Title: VIT_07s0005g01530 – ATP-dependent Clp protease proteolytic subunit, Vitis vinifera

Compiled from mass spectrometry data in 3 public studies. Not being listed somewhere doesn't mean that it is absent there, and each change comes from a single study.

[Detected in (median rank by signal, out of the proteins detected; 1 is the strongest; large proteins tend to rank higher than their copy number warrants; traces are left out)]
• leaf  no. 190 of 2900 (1 study)
• leaf (Vitis vinifera with Grapevine red blotch virus)  no. 220 of 3000 (1 study)
• young leaf  no. 330 of 2400 (1 study)
• young leaf (Vitis vinifera with Grapevine red blotch virus)  no. 340 of 2400 (1 study)
• berry mesocarp  no. 350 of 1400 (1 study)
• berry skin (Vitis vinifera with Vitis berlandieri with Vitis riparia)  no. 510 of 1000 (1 study)
• leaf petiole (Vitis vinifera with Grapevine red blotch virus)  no. 1100 of 4000 (1 study)
• leaf petiole  no. 1200 of 3900 (1 study)

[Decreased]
• veraison vs pre-veraison, in berry mesocarp of Niagara Rosada grapevine: 2.1-fold (n=3)
• post-veraison vs pre-veraison, in berry mesocarp of Niagara Rosada grapevine: 2.3-fold (n=3)